# GPHN Molybdopterin molybdenumtransferase in Cavia porcellus

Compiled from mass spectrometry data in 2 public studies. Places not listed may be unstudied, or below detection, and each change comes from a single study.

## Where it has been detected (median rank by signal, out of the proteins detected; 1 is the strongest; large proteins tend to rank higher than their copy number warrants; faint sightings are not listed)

- retina  rank 480 of 6600 (1 study)
- choroid  rank 1600 of 6700 (1 study)
- sclera  rank 2200 of 6100 (1 study)

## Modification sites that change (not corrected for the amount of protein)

- S340 phosphorylation (XP_005004834.1): left ventricle free wall of guinea pig hearts | SB p38 inhibitor treatment vs no inhibitor, both in aortic constriction plus isoproterenol heart failure | 2.3× lower (n=4)